ZK1098.4 – Translation initiation factor eIF2B subunit alpha, Caenorhabditis elegans

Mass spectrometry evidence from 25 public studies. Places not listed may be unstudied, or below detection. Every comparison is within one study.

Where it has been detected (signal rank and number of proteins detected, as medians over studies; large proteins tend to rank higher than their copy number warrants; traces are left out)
  adult worm [no. 930 of 2100 (1 study)]
  L4 larva [no. 1700 of 6000 (1 study)]
  embryo [no. 990 of 1900 (1 study)]
  gonad [no. 1400 of 2700 (1 study)]
  whole body [no. 2000 of 5100 (7 studies, 1200 to 3100)]
  larva [no. 1700 of 3300 (1 study)]
  young adult [no. 2100 of 4900 (3 studies, 600 to 3000)]
  whole animal [no. 2100 of 4700 (4 studies, 1000 to 2400)]
  whole organism [no. 2000 of 3800 (5 studies, 1300 to 2500)]
  dauer larva [no. 1900 of 3100 (1 study)]

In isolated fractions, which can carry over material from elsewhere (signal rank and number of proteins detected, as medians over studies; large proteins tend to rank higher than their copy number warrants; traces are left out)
  L4 larva, mitochondria [no. 1200 of 5900 (1 study)]

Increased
  day 15 vs day 1 of adulthood, wild type, in whole adult C. elegans worms: 1.6× (n=4)

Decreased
  added Sip1 vs no added chaperone, in soluble fraction of lysate from non-synchronized hsp-17 deletion Caenorhabditis elegans heated at 37 °C: 2.1× (n=4)
  day 5 vs day 1 of adulthood, wild type, in whole adult C. elegans worms: 2.7× (n=4)
  daf-2(e1370) vs wild type, both at day 15 of adulthood, in whole adult C. elegans worms: 4.4× (n=4)

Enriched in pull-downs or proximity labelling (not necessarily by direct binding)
  Sip1 pull-down vs pre-immune serum control, at 20 °C, in antiserum co-immunoprecipitations from lysate of mixed-stage Caenorhabditis elegans worms: 2.9× (n=3)
  Hsp16.2 pull-down vs pre-immune serum control, at 20 °C, in antiserum co-immunoprecipitations from lysate of mixed-stage Caenorhabditis elegans worms: 3.4× (n=3)
  Sip1 pull-down vs pre-immune serum control, at 37 °C, in antiserum co-immunoprecipitations from lysate of mixed-stage Caenorhabditis elegans worms: 5.2× (n=3)
  Hsp16.2 pull-down vs pre-immune serum control, at 37 °C, in antiserum co-immunoprecipitations from lysate of mixed-stage Caenorhabditis elegans worms: 5.2× (n=3)
  TurboID::NPP-14 pull-down vs TurboID::PIE-1 3'UTR control, in TurboID proximity-labelling pull-downs from adult Caenorhabditis elegans: 3.2× (n=3)

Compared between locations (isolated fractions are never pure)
  gonad vs intestine, in Caenorhabditis elegans: 3.8× higher (n=3)